== Calr, Calreticulin in Drosophila melanogaster ==

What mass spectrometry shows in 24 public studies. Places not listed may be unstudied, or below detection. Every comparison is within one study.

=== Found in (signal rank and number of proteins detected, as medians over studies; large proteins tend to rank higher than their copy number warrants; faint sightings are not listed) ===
  S2 cells — #26 of 1400 (1 study)
  testis — #55 of 5700 (1 study)
  S2R+ cells — #62 of 4200 (1 study)
  S2 cells (Drosophila melanogaster with Cricket paralysis virus) — #27 of 750 (2 studies, 26 to 28)
  larva — #110 of 5100 (2 studies, 110 to 120)
  embryo — #74 of 1600 (1 study)
  prepupa — #170 of 6900 (1 study)
  midgut — #95 of 1400 (3 studies, 83 to 140)
  flight muscle — #130 of 2200 (1 study)
  head — #270 of 4600 (4 studies, 200 to 450)
  trachea — #120 of 700 (1 study)
  whole body — #310 of 3100 (3 studies, 180 to 400)
  preblastoderm embryo extract — #1100 of 2500 (1 study)

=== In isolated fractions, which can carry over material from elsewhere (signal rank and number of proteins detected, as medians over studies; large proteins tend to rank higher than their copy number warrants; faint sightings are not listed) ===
  S2 cells, lipid droplets — #27 of 4100 (1 study)
  L2-4 cells, membranes — #44 of 3900 (1 study)
  L2-4 cells, soluble nuclear extract — #110 of 3800 (1 study)
  L2-4 cells, chromatin — #120 of 3400 (1 study)
  L2-4 cells, cytoplasm — #120 of 3300 (1 study)
  brain, mitochondria — #190 of 2000 (1 study)
  L2-4 cells, final pellet — #330 of 3300 (1 study)

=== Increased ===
  salm knockdown vs wild type — indirect flight muscles of adult Drosophila melanogaster — 4-fold (n=2)

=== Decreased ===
  P. entomophila infection (16 h) vs uninfected — dissected guts of adult female Drosophila melanogaster — 1.7-fold (n=5)

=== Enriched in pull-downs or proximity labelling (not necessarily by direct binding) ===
  Golgi Mgat2-TurboID vs cytosolic V5-TurboID labeling — NeutrAvidin pull-downs of biotinylated proteins from fat body of Drosophila melanogaster larvae 6 h after wing imaginal disc ablation — 540-fold (n=3)
  ER BirA*G3-ER vs cytosolic V5-TurboID labeling — NeutrAvidin pull-downs of biotinylated proteins from fat body of Drosophila melanogaster larvae 6 h after wing imaginal disc ablation — 300-fold (n=3)
  Golgi Mgat2-TurboID vs lacZ without TurboID — NeutrAvidin pull-downs of biotinylated proteins from fat body of Drosophila melanogaster larvae 6 h after wing imaginal disc ablation — 450-fold (n=3)
  Golgi Mgat2-TurboID vs cytosolic V5-TurboID labeling — NeutrAvidin pull-downs of biotinylated proteins from fat body of Drosophila melanogaster larvae 0 h after wing imaginal disc ablation — 410-fold (n=3); this study has 4 more such comparisons

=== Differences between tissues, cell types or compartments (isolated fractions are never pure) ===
  jump muscle vs flight muscle — Drosophila melanogaster — 3.3-fold higher (n=2)